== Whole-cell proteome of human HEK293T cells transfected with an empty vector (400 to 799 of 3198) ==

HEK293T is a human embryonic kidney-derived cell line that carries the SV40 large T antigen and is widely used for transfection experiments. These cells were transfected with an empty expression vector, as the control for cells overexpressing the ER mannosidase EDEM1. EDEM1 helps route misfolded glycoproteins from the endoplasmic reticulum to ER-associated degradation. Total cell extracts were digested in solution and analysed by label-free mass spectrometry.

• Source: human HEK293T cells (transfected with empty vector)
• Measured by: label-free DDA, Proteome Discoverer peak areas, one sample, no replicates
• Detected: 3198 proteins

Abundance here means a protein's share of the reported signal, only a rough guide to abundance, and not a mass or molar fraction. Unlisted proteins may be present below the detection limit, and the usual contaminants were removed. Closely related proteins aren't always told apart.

Symbol,Description,Amount (%)
COX4I1,"Cytochrome c oxidase subunit 4 isoform 1, mitochondrial",0.037
EDF1,Endothelial differentiation-related factor 1,0.037
WARS1,"Tryptophan--tRNA ligase, cytoplasmic",0.037
RBM3,RNA-binding protein 3,0.036
RPS24,Small ribosomal subunit protein eS24,0.036
SERBP1,SERPINE1 mRNA-binding protein 1,0.036
MYL12A,Myosin regulatory light chain 12A,0.036
MCM4,DNA replication licensing factor MCM4,0.036
RBBP4,Histone-binding protein RBBP4,0.036
OAT,"Ornithine aminotransferase, mitochondrial",0.036
UBE2V1,Ubiquitin-conjugating enzyme E2 variant 1,0.036
EIF3A,Eukaryotic translation initiation factor 3 subunit A,0.036
IGF2BP2,Insulin-like growth factor 2 mRNA-binding protein 2,0.036
GARS1,Glycine--tRNA ligase,0.036
SF3B1,Splicing factor 3B subunit 1,0.035
SNRPA,U1 small nuclear ribonucleoprotein A,0.035
LRPPRC,"Leucine-rich PPR motif-containing protein, mitochondrial",0.035
AIMP1,Aminoacyl tRNA synthase complex-interacting multifunctional protein 1,0.035
EPRS1,Bifunctional glutamate/proline--tRNA ligase,0.035
ACO2,"Aconitate hydratase, mitochondrial",0.035
ACAT1,"Acetyl-CoA acetyltransferase, mitochondrial",0.035
PNP,Purine nucleoside phosphorylase,0.035
NUTF2,Nuclear transport factor 2,0.035
RBBP7,Histone-binding protein RBBP7,0.035
STMN1,Stathmin,0.034
RAB8B,Ras-related protein Rab-8B,0.034
RAB8A,Ras-related protein Rab-8A,0.034
VDAC3,Non-selective voltage-gated ion channel VDAC3,0.034
OLA1,Obg-like ATPase 1,0.034
RPS15A,Small ribosomal subunit protein uS8,0.034
MACROH2A2,Core histone macro-H2A.2,0.034
TARDBP,TAR DNA-binding protein 43,0.034
RPN1,Dolichyl-diphosphooligosaccharide--protein glycosyltransferase subunit 1,0.034
THRAP3,Thyroid hormone receptor-associated protein 3,0.034
DDX19A,ATP-dependent RNA helicase DDX19A,0.034
BOLA2,BolA-like protein 2,0.034
EIF3I,Eukaryotic translation initiation factor 3 subunit I,0.034
DEK,Protein DEK,0.034
RPL36,Large ribosomal subunit protein eL36,0.034
AHSA1,Activator of 90 kDa heat shock protein ATPase homolog 1,0.034
LUC7L2,Putative RNA-binding protein Luc7-like 2,0.034
HSPA4L,Heat shock 70 kDa protein 4L,0.033
CAPRIN1,Caprin-1,0.033
EWSR1,RNA-binding protein EWS,0.033
EFTUD2,116 kDa U5 small nuclear ribonucleoprotein component,0.033
STRAP,Serine-threonine kinase receptor-associated protein,0.033
RPL32,Large ribosomal subunit protein eL32,0.033
TMPO,"Lamina-associated polypeptide 2, isoform alpha",0.033
CAPZB,F-actin-capping protein subunit beta,0.033
SHMT2,"Serine hydroxymethyltransferase, mitochondrial",0.033
NEFL,Neurofilament light polypeptide,0.033
UBE2V2,Ubiquitin-conjugating enzyme E2 variant 2,0.032
RPS27,Small ribosomal subunit protein eS27,0.032
SRSF9,Serine/arginine-rich splicing factor 9,0.032
FBL,rRNA 2'-O-methyltransferase fibrillarin,0.032
COX5B,"Cytochrome c oxidase subunit 5B, mitochondrial",0.032
EIF3E,Eukaryotic translation initiation factor 3 subunit E,0.032
MYH14,Myosin-14,0.032
CBR1,Carbonyl reductase [NADPH] 1,0.032
ABCE1,ATP-binding cassette sub-family E member 1,0.031
ECHS1,"Enoyl-CoA hydratase, mitochondrial",0.031
UBQLN4,Ubiquilin-4,0.031
PRPS1,Ribose-phosphate pyrophosphokinase 1,0.031
RPL38,Large ribosomal subunit protein eL38,0.031
ILF2,Interleukin enhancer-binding factor 2,0.031
SAE1,SUMO-activating enzyme subunit 1,0.031
PPIF,"Peptidyl-prolyl cis-trans isomerase F, mitochondrial",0.031
RPS15,Small ribosomal subunit protein uS19,0.031
DDX19B,ATP-dependent RNA helicase DDX19B,0.031
FEN1,Flap endonuclease 1,0.031
RBM14,RNA-binding protein 14,0.031
SSRP1,FACT complex subunit SSRP1,0.031
UQCRC2,"Cytochrome b-c1 complex subunit 2, mitochondrial",0.031
UBE2L3,Ubiquitin-conjugating enzyme E2 L3,0.031
SRSF10,Serine/arginine-rich splicing factor 10,0.03
DYNC1H1,Cytoplasmic dynein 1 heavy chain 1,0.03
PRPS2,Ribose-phosphate pyrophosphokinase 2,0.03
FH,"Fumarate hydratase, mitochondrial",0.03
RPS23,Small ribosomal subunit protein uS12,0.03
ACTR1A,Alpha-centractin,0.03
RPL34,Large ribosomal subunit protein eL34,0.03
CBX1,Chromobox protein homolog 1,0.03
SLC25A3,Solute carrier family 25 member 3,0.03
PSMC3,26S proteasome regulatory subunit 6A,0.03
NOP58,Nucleolar protein 58,0.029
RPL18A,Large ribosomal subunit protein eL20,0.029
UBAP2L,Ubiquitin-associated protein 2-like,0.029
APRT,Adenine phosphoribosyltransferase,0.029
APEX1,DNA repair nuclease/redox regulator APEX1,0.029
SRRM2,Serine/arginine repetitive matrix protein 2,0.029
RHOA,Transforming protein RhoA,0.029
PSMC2,26S proteasome regulatory subunit 7,0.029
SNU13,NHP2-like protein 1,0.029
FKBP3,Peptidyl-prolyl cis-trans isomerase FKBP3,0.029
RAB4A,Ras-related protein Rab-4A,0.029
PFDN2,Prefoldin subunit 2,0.029
HMGA1,High mobility group protein HMG-I/HMG-Y,0.029
NOB1,RNA-binding protein NOB1,0.028
SFXN1,Sideroflexin-1,0.028
CDC37,Hsp90 co-chaperone Cdc37,0.028
PAFAH1B2,Platelet-activating factor acetylhydrolase IB subunit alpha2,0.028
PRDX5,"Peroxiredoxin-5, mitochondrial",0.028
CYCS,Cytochrome c,0.028
ATP5PB,"ATP synthase peripheral stalk subunit b, mitochondrial",0.028
EIF2S1,Eukaryotic translation initiation factor 2 subunit 1,0.028
MAP4,Microtubule-associated protein 4,0.028
EIF4H,Eukaryotic translation initiation factor 4H,0.028
HNRNPH3,Heterogeneous nuclear ribonucleoprotein H3,0.028
DDX1,ATP-dependent RNA helicase DDX1,0.028
GSPT1,Eukaryotic peptide chain release factor GTP-binding subunit ERF3A,0.028
USP5,Ubiquitin carboxyl-terminal hydrolase 5,0.028
PSMC4,26S proteasome regulatory subunit 6B,0.028
PSMA4,Proteasome subunit alpha type-4,0.028
PDCD6IP,Programmed cell death 6-interacting protein,0.027
UFM1,Ubiquitin-fold modifier 1,0.027
PTGES3,Prostaglandin E synthase 3,0.027
RCC2,Protein RCC2,0.027
SLC1A5,Neutral amino acid transporter B(0),0.027
SRM,Spermidine synthase,0.027
VAT1,Synaptic vesicle membrane protein VAT-1 homolog,0.027
CTPS1,CTP synthase 1,0.026
TAF15,TATA-binding protein-associated factor 2N,0.026
FAM136A,Protein FAM136A,0.026
RANGAP1,Ran GTPase-activating protein 1,0.026
CAP1,Adenylyl cyclase-associated protein 1,0.026
ANXA6,Annexin A6,0.026
RAB3A,Ras-related protein Rab-3A,0.026
HADHB,"Trifunctional enzyme subunit beta, mitochondrial",0.026
HYOU1,Hypoxia up-regulated protein 1,0.026
NUCKS1,Nuclear ubiquitous casein and cyclin-dependent kinase substrate 1,0.026
NPEPPS,Puromycin-sensitive aminopeptidase,0.026
MCM7,DNA replication licensing factor MCM7,0.026
UBA2,SUMO-activating enzyme subunit 2,0.026
IQGAP1,Ras GTPase-activating-like protein IQGAP1,0.025
RPL22L1,Ribosomal protein eL22-like,0.025
CBSL,Cystathionine beta-synthase-like protein,0.025
TXNDC5,Thioredoxin domain-containing protein 5,0.025
SARNP,SAP domain-containing ribonucleoprotein,0.025
SLC3A2,Amino acid transporter heavy chain SLC3A2,0.025
FKBP1A,Peptidyl-prolyl cis-trans isomerase FKBP1A,0.025
DDT,D-dopachrome decarboxylase,0.025
DNAJC8,DnaJ homolog subfamily C member 8,0.025
HADHA,"Trifunctional enzyme subunit alpha, mitochondrial",0.025
CKAP4,Cytoskeleton-associated protein 4,0.025
KHDRBS3,"KH domain-containing, RNA-binding, signal transduction-associated protein 3",0.025
ATP5PF,"ATP synthase peripheral stalk subunit F6, mitochondrial",0.025
SEPTIN2,Septin-2,0.025
RTRAF,"RNA transcription, translation and transport factor protein",0.025
LARS1,"Leucine--tRNA ligase, cytoplasmic",0.025
DLD,"Dihydrolipoyl dehydrogenase, mitochondrial",0.025
GRPEL1,"GrpE protein homolog 1, mitochondrial",0.024
PSPC1,Paraspeckle component 1,0.024
MTPN,Myotrophin,0.024
BSG,Basigin,0.024
PPIL1,Peptidyl-prolyl cis-trans isomerase-like 1,0.024
YBX3,Y-box-binding protein 3,0.024
PSMC5,26S proteasome regulatory subunit 8,0.024
MYH10,Myosin-10,0.024
ASNS,Asparagine synthetase [glutamine-hydrolyzing],0.024
GRHPR,Glyoxylate reductase/hydroxypyruvate reductase,0.024
EPB41L2,Band 4.1-like protein 2,0.024
CDKN2A,Cyclin-dependent kinase inhibitor 2A,0.024
PITPNB,Phosphatidylinositol transfer protein beta isoform,0.024
PIN4,Peptidyl-prolyl cis-trans isomerase NIMA-interacting 4,0.024
PSMA3,Proteasome subunit alpha type-3,0.024
MTAP,S-methyl-5'-thioadenosine phosphorylase,0.024
COX6B1,Cytochrome c oxidase subunit 6B1,0.024
ATP5F1C,"ATP synthase F(1) complex subunit gamma, mitochondrial",0.024
CBR3,Carbonyl reductase [NADPH] 3,0.023
ZNF207,BUB3-interacting and GLEBS motif-containing protein ZNF207,0.023
PPM1G,Protein phosphatase 1G,0.023
PSMD2,26S proteasome non-ATPase regulatory subunit 2,0.023
TBCD,Tubulin-specific chaperone D,0.023
JPT1,Jupiter microtubule associated homolog 1,0.023
U2AF1L5,Splicing factor U2AF 35 kDa subunit-like protein,0.023
TOP1,DNA topoisomerase 1,0.023
SKP1,S-phase kinase-associated protein 1,0.023
RAD23B,UV excision repair protein RAD23 homolog B,0.023
RNPS1,RNA-binding protein with serine-rich domain 1,0.023
SCP2,Sterol carrier protein 2,0.023
DNAJA1,DnaJ homolog subfamily A member 1,0.023
UBQLN2,Ubiquilin-2,0.023
LUC7L,Putative RNA-binding protein Luc7-like 1,0.023
AKR1A1,Aldo-keto reductase family 1 member A1,0.023
MCM5,DNA replication licensing factor MCM5,0.023
EIF1AX,"Eukaryotic translation initiation factor 1A, X-chromosomal",0.023
GOT1,"Aspartate aminotransferase, cytoplasmic",0.023
PTBP2,Polypyrimidine tract-binding protein 2,0.023
DARS1,"Aspartate--tRNA ligase, cytoplasmic",0.022
MCM2,DNA replication licensing factor MCM2,0.022
LSM3,U6 snRNA-associated Sm-like protein LSm3,0.022
SLIRP,"SRA stem-loop-interacting RNA-binding protein, mitochondrial",0.022
GLRX3,Glutaredoxin-3,0.022
NAMPT,Nicotinamide phosphoribosyltransferase,0.022
DCTPP1,dCTP pyrophosphatase 1,0.022
RARS1,"Arginine--tRNA ligase, cytoplasmic",0.022
UQCRC1,"Cytochrome b-c1 complex subunit 1, mitochondrial",0.022
PPP1R14B,Protein phosphatase 1 regulatory subunit 14B,0.022
RAB14,Ras-related protein Rab-14,0.022
EIF4B,Eukaryotic translation initiation factor 4B,0.022
RAP1B,Ras-related protein Rap-1b,0.022
CLNS1A,Methylosome subunit pICln,0.022
RAB11A,Ras-related protein Rab-11A,0.022
FUBP3,Far upstream element-binding protein 3,0.021
PTBP3,Polypyrimidine tract-binding protein 3,0.021
CAPZA2,F-actin-capping protein subunit alpha-2,0.021
SEPTIN9,Septin-9,0.021
PFN2,Profilin-2,0.021
LMNA,Prelamin-A/C,0.021
SEPTIN7,Septin-7,0.021
SOD2,"Superoxide dismutase [Mn], mitochondrial",0.021
JPT2,Jupiter microtubule associated homolog 2,0.021
PSMD11,26S proteasome non-ATPase regulatory subunit 11,0.021
ACTR1B,Beta-centractin,0.021
SMC4,Structural maintenance of chromosomes protein 4,0.021
PSMC6,26S proteasome regulatory subunit 10B,0.021
GCSH,"Glycine cleavage system H protein, mitochondrial",0.021
LAP3,Cytosol aminopeptidase,0.021
CDK1,Cyclin-dependent kinase 1,0.021
DNAJC7,DnaJ homolog subfamily C member 7,0.021
EIF2S3,Eukaryotic translation initiation factor 2 subunit 3,0.021
DAZAP1,DAZ-associated protein 1,0.021
CAD,Multifunctional protein CAD,0.021
SAFB,Scaffold attachment factor B1,0.021
NOP56,Nucleolar protein 56,0.02
EIF5,Eukaryotic translation initiation factor 5,0.02
RAB7A,Ras-related protein Rab-7a,0.02
MAT2A,S-adenosylmethionine synthase isoform type-2,0.02
PSME3,Proteasome activator complex subunit 3,0.02
AARS1,"Alanine--tRNA ligase, cytoplasmic",0.02
SRI,Sorcin,0.02
CSE1L,Exportin-2,0.02
SRSF11,Serine/arginine-rich splicing factor 11,0.02
BCLAF1,Bcl-2-associated transcription factor 1,0.02
GSTO1,Glutathione S-transferase omega-1,0.02
EIF3G,Eukaryotic translation initiation factor 3 subunit G,0.02
VBP1,Prefoldin subunit 3,0.02
SUMO1,Small ubiquitin-related modifier 1,0.02
TLN1,Talin-1,0.02
MCM3,DNA replication licensing factor MCM3,0.02
RAP1A,Ras-related protein Rap-1A,0.02
CNPY2,Protein canopy homolog 2,0.02
TRA2A,Transformer-2 protein homolog alpha,0.02
TPR,Nucleoprotein TPR,0.019
SNRNP200,U5 small nuclear ribonucleoprotein 200 kDa helicase,0.019
PSMB1,Proteasome subunit beta type-1,0.019
ENAH,Protein enabled homolog,0.019
ACOT7,Cytosolic acyl coenzyme A thioester hydrolase,0.019
HSPB1,Heat shock protein beta-1,0.019
SF3A3,Splicing factor 3A subunit 3,0.019
DCTN2,Dynactin subunit 2,0.019
LETM1,Mitochondrial proton/calcium exchanger protein,0.019
RPS6KB1,Ribosomal protein S6 kinase beta-1,0.019
RTN4,Reticulon-4,0.019
ATAD3A,ATPase family AAA domain-containing protein 3A,0.019
ADSS2,Adenylosuccinate synthetase isozyme 2,0.019
ZNF326,DBIRD complex subunit ZNF326,0.019
PRPF8,Pre-mRNA-processing-splicing factor 8,0.019
EIF3C,Eukaryotic translation initiation factor 3 subunit C,0.019
MARS1,"Methionine--tRNA ligase, cytoplasmic",0.019
PNN,Pinin,0.019
DSTN,Destrin,0.019
CHORDC1,Cysteine and histidine-rich domain-containing protein 1,0.019
CSNK2A1,Casein kinase II subunit alpha,0.018
NUDT21,Cleavage and polyadenylation specificity factor subunit 5,0.018
RBM4,RNA-binding protein 4,0.018
PDLIM1,PDZ and LIM domain protein 1,0.018
RAB13,Ras-related protein Rab-13,0.018
IPO7,Importin-7,0.018
SARS1,"Serine--tRNA ligase, cytoplasmic",0.018
RAB6A,Ras-related protein Rab-6A,0.018
AK1,Adenylate kinase isoenzyme 1,0.018
ECI1,"Enoyl-CoA delta isomerase 1, mitochondrial",0.018
TMSB10,Thymosin beta-10,0.018
TARS1,"Threonine--tRNA ligase 1, cytoplasmic",0.018
ADSL,Adenylosuccinate lyase,0.018
FLNB,Filamin-B,0.018
CDC5L,Cell division cycle 5-like protein,0.018
CALU,Calumenin,0.018
BCAP31,B-cell receptor-associated protein 31,0.018
RAB6B,Ras-related protein Rab-6B,0.018
CPNE3,Copine-3,0.018
PHPT1,14 kDa phosphohistidine phosphatase,0.018
MYDGF,Myeloid-derived growth factor,0.018
CHTOP,Chromatin target of PRMT1 protein,0.018
CHD4,Chromodomain-helicase-DNA-binding protein 4,0.018
CPSF6,Cleavage and polyadenylation specificity factor subunit 6,0.018
CAND2,Cullin-associated NEDD8-dissociated protein 2,0.017
TRRAP,Transformation/transcription domain-associated protein,0.017
DDX18,ATP-dependent RNA helicase DDX18,0.017
DHX15,ATP-dependent RNA helicase DHX15,0.017
HDLBP,Vigilin,0.017
DDOST,Dolichyl-diphosphooligosaccharide--protein glycosyltransferase 48 kDa subunit,0.017
LSM5,U6 snRNA-associated Sm-like protein LSm5,0.017
GATD3B,"Glutamine amidotransferase-like class 1 domain-containing protein 3B, mitochondrial",0.017
TOMM40,Mitochondrial import receptor subunit TOM40 homolog,0.017
MCM6,DNA replication licensing factor MCM6,0.017
SCO1,"Protein SCO1 homolog, mitochondrial",0.017
EIF4G2,Eukaryotic translation initiation factor 4 gamma 2,0.017
KCTD12,BTB/POZ domain-containing protein KCTD12,0.017
IMMT,MICOS complex subunit MIC60,0.017
PSMD3,26S proteasome non-ATPase regulatory subunit 3,0.017
PSMD7,26S proteasome non-ATPase regulatory subunit 7,0.017
IPO5,Importin-5,0.017
ALDH1B1,"Aldehyde dehydrogenase X, mitochondrial",0.017
SNW1,SNW domain-containing protein 1,0.017
HSD17B4,Peroxisomal multifunctional enzyme type 2,0.017
LTA4H,Leukotriene A-4 hydrolase,0.017
SUGT1,Protein SGT1 homolog,0.017
GLOD4,Glyoxalase domain-containing protein 4,0.017
PSMB4,Proteasome subunit beta type-4,0.017
PSIP1,PC4 and SFRS1-interacting protein,0.017
BOP1,Ribosome biogenesis protein BOP1,0.017
COX6C,Cytochrome c oxidase subunit 6C,0.017
SF3B3,Splicing factor 3B subunit 3,0.016
HACD3,Very-long-chain (3R)-3-hydroxyacyl-CoA dehydratase 3,0.016
NSUN2,RNA cytosine C(5)-methyltransferase NSUN2,0.016
DIS3,Exosome complex exonuclease RRP44,0.016
ALDH9A1,4-trimethylaminobutyraldehyde dehydrogenase,0.016
MRPL46,Large ribosomal subunit protein mL46,0.016
SDHB,"Succinate dehydrogenase [ubiquinone] iron-sulfur subunit, mitochondrial",0.016
TCOF1,Treacle protein,0.016
NCBP1,Nuclear cap-binding protein subunit 1,0.016
DPY30,Protein dpy-30 homolog,0.016
SPTAN1,"Spectrin alpha chain, non-erythrocytic 1",0.016
UBE2M,NEDD8-conjugating enzyme Ubc12,0.016
EIF4G3,Eukaryotic translation initiation factor 4 gamma 3,0.016
PSMB5,Proteasome subunit beta type-5,0.016
EIF5B,Eukaryotic translation initiation factor 5B,0.016
PFAS,Phosphoribosylformylglycinamidine synthase,0.016
SNX2,Sorting nexin-2,0.016
HDAC2,Histone deacetylase 2,0.016
SF3A1,Splicing factor 3A subunit 1,0.016
G3BP2,Ras GTPase-activating protein-binding protein 2,0.016
SMC2,Structural maintenance of chromosomes protein 2,0.016
DLST,"Dihydrolipoyllysine-residue succinyltransferase component of 2-oxoglutarate dehydrogenase complex, mitochondrial",0.016
ATP5F1D,"ATP synthase F(1) complex subunit delta, mitochondrial",0.016
APMAP,Adipocyte plasma membrane-associated protein,0.016
ATAD3B,ATPase family AAA domain-containing protein 3B,0.016
LUC7L3,Luc7-like protein 3,0.015
UBXN1,UBX domain-containing protein 1,0.015
NDUFS5,NADH dehydrogenase [ubiquinone] iron-sulfur protein 5,0.015
TMX1,Thioredoxin-related transmembrane protein 1,0.015
PSMD1,26S proteasome non-ATPase regulatory subunit 1,0.015
DDX6,Probable ATP-dependent RNA helicase DDX6,0.015
RAB5C,Ras-related protein Rab-5C,0.015
FSCN1,Fascin,0.015
PRKDC,DNA-dependent protein kinase catalytic subunit,0.015
SUCLG1,"Succinate--CoA ligase [ADP/GDP-forming] subunit alpha, mitochondrial",0.015
RCN2,Reticulocalbin-2,0.015
BRIX1,Ribosome biogenesis protein BRX1 homolog,0.015
SRP9,Signal recognition particle 9 kDa protein,0.015
MAGOH,Protein mago nashi homolog,0.015
TSFM,"Elongation factor Ts, mitochondrial",0.015
ZYX,Zyxin,0.015
CAND1,Cullin-associated NEDD8-dissociated protein 1,0.015
TFG,Protein TFG,0.015
NAA15,"N-alpha-acetyltransferase 15, NatA auxiliary subunit",0.015
CSNK2A2,Casein kinase II subunit alpha',0.015
GSR,"Glutathione reductase, mitochondrial",0.015
TRA2B,Transformer-2 protein homolog beta,0.015
CBX5,Chromobox protein homolog 5,0.015
HDGFL2,Hepatoma-derived growth factor-related protein 2,0.015
TBCB,Tubulin-folding cofactor B,0.015
PRKAR2A,cAMP-dependent protein kinase type II-alpha regulatory subunit,0.015
RSL1D1,Ribosomal L1 domain-containing protein 1,0.015
RHOC,Rho-related GTP-binding protein RhoC,0.015
AIMP2,Aminoacyl tRNA synthase complex-interacting multifunctional protein 2,0.015
COPS2,COP9 signalosome complex subunit 2,0.015
EML4,Echinoderm microtubule-associated protein-like 4,0.015
SDHA,"Succinate dehydrogenase [ubiquinone] flavoprotein subunit, mitochondrial",0.015
FARSB,Phenylalanine--tRNA ligase beta subunit,0.015
CHMP4B,Charged multivesicular body protein 4b,0.015
HNRNPUL1,Heterogeneous nuclear ribonucleoprotein U-like protein 1,0.015
TFAM,"Transcription factor A, mitochondrial",0.015
RBM25,RNA-binding protein 25,0.015
SGTA,Small glutamine-rich tetratricopeptide repeat-containing protein alpha,0.015
ATXN2L,Ataxin-2-like protein,0.015
PPP1CB,Serine/threonine-protein phosphatase PP1-beta catalytic subunit,0.015
FAM50A,Protein FAM50A,0.014
TOMM20,Mitochondrial import receptor subunit TOM20 homolog,0.014
LYPLA2,Acyl-protein thioesterase 2,0.014
ACP1,Low molecular weight phosphotyrosine protein phosphatase,0.014
NOLC1,Nucleolar and coiled-body phosphoprotein 1,0.014
PIN1,Peptidyl-prolyl cis-trans isomerase NIMA-interacting 1,0.014
KIF5B,Kinesin-1 heavy chain,0.014
PDXK,Pyridoxal kinase,0.014
ERP44,Endoplasmic reticulum resident protein 44,0.014
ACIN1,Apoptotic chromatin condensation inducer in the nucleus,0.014
EDC4,Enhancer of mRNA-decapping protein 4,0.014
EIF3B,Eukaryotic translation initiation factor 3 subunit B,0.014
S100A11,Protein S100-A11,0.014
PPA2,"Inorganic pyrophosphatase 2, mitochondrial",0.014
ENSA,Alpha-endosulfine,0.014
GNPNAT1,Glucosamine 6-phosphate N-acetyltransferase,0.014
NARS1,"Asparagine--tRNA ligase, cytoplasmic",0.014
KARS1,Lysine--tRNA ligase,0.014
GPX1,Glutathione peroxidase 1,0.014
LMNB2,Lamin-B2,0.014
CTTN,Src substrate cortactin,0.014